At1g03680 (Thioredoxin M1, chloroplastic), Arabidopsis thaliana

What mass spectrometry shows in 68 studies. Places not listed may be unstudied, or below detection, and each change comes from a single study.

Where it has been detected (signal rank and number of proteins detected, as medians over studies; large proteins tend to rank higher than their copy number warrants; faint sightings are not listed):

leaf [rank 140 of 2000 (16 studies, middle half 110 to 260)]
whole plant [rank 380 of 4600 (5 studies, 33 to 820)]
rosette [rank 400 of 3100 (4 studies, 170 to 570)]
seedling (Arabidopsis thaliana with Actinacidiphila cocklensis) [rank 380 of 2400 (1 study)]
leaf epidermis (Arabidopsis thaliana with Fusarium graminearum) [rank 520 of 3600 (1 study)]
seedling [rank 600 of 3900 (20 studies, middle half 310 to 780)]
seedling (Arabidopsis thaliana with Actinacidiphila bryophytorum) [rank 500 of 2400 (1 study)]
leaf epidermis [rank 650 of 3700 (1 study)]
shoot [rank 750 of 4400 (5 studies, 400 to 3100)]
dry seed [rank 840 of 2800 (1 study)]
seed [rank 1100 of 4600 (2 studies, 790 to 1400)]
cultured cells [rank 1800 of 3500 (3 studies, 1600 to 2400)]
cell suspension culture [rank 2400 of 4800 (1 study)]
root [rank 3100 of 5400 (2 studies, 1900 to 4300)]

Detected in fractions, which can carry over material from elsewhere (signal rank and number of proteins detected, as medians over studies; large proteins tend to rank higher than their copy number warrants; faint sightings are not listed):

leaf apoplast, apoplastic fluid (Arabidopsis thaliana with Albugo laibachii) [rank 57 of 2000 (1 study)]
rosette, apoplast [rank 54 of 820 (1 study)]
leaf apoplast, apoplastic fluid (Arabidopsis thaliana with Albugo candida) [rank 98 of 2000 (1 study)]
leaf apoplast, apoplastic fluid [rank 82 of 1400 (2 studies, 67 to 97)]
leaf, soluble fraction [rank 120 of 2000 (2 studies, 87 to 160)]
seedling, heat-stable proteome [rank 77 of 650 (1 study)]
chloroplasts [rank 200 of 3700 (1 study)]
seedling-fungus co-culture, culture medium (Arabidopsis thaliana with Trichoderma harzianum) [rank 81 of 560 (1 study)]
leaf, thylakoid membranes [rank 230 of 2000 (1 study)]
leaf, apoplastic fluid [rank 200 of 1300 (1 study)]
germinating seed, heat-stable proteome [rank 130 of 490 (1 study)]
shoot, thylakoids [rank 320 of 2600 (1 study)]
leaf, ammonium sulfate fraction [rank 280 of 1300 (1 study)]
leaf, membranes [rank 610 of 2600 (1 study)]
seed, monosomes [rank 1100 of 6300 (1 study)]

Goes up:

seeds of Arabidopsis thaliana Col-0 | 72 h vs 48 h after imbibition | 4.2× (n=3)
whole seedlings of Arabidopsis thaliana Col-0 grown 3 days in the dark | 24 h white light vs 0 h (etiolated) | 2.2× (n=3)
whole seedlings of Arabidopsis thaliana Col-0 grown 3 days in the dark | 48 h white light vs 0 h (etiolated) | 3× (n=3)
whole seedlings of Arabidopsis thaliana Col-0 grown 3 days in the dark | 72 h white light vs 0 h (etiolated) | 3.5× (n=3)
whole seedlings of Arabidopsis thaliana Col-0 grown 3 days in the dark | 96 h white light vs 0 h (etiolated) | 3.5× (n=3)
Arabidopsis thaliana cell suspension cultures | light-grown vs dark-grown | 2.3× (n=4)

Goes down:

Arabidopsis thaliana suspension cell cultures | phosphite vs phosphate-starved | 1.9× (n=4)
rosette leaves of hydroponically grown Arabidopsis thaliana Col-0 plants | iron deficiency vs control | 1.6× (n=4)
rosette leaves of hydroponically grown Arabidopsis thaliana Col-0 plants | simultaneous copper and iron deficiency vs control | 1.8× (n=4)
seedlings of Arabidopsis thaliana Col-0 | gun1-101 clpc1 double mutant (20 days) vs wild type (11 days) | 2.3× (n=3)
3-day-old Arabidopsis thaliana seedlings | bpg2 mutant with heterozygous uS10c deletion vs wild type | 2.4× (n=3)
seedlings of Arabidopsis thaliana Col-0 | 150 mM NaCl for 2 days vs untreated, in Col-0 | 1.7× (n=3)
6-day-old Arabidopsis thaliana Col-0 seedlings | lincomycin vs untreated, in Col-0 | 19× (n=3)
6-day-old Arabidopsis thaliana gun1-102 mutant seedlings | lincomycin vs untreated, in gun1-102 mutant | 14× (n=3)
shoots of 14-day-old Arabidopsis thaliana seedlings grown on MS Gelzan plates | proUBQ10::sfGFP-MfnG (OMY-producing) vs wild type | 1.9× (n=3)
Arabidopsis thaliana plants | nitrogen starvation vs control with nitrogen, in atg5 knockout | 2.1× (n=4)
Arabidopsis thaliana plants | nitrogen starvation vs control with nitrogen, in atg7 knockout | 1.8× (n=4)
Arabidopsis thaliana plants | nitrogen starvation vs control with nitrogen, in atg8 nine-gene mutant | 1.6× (n=4)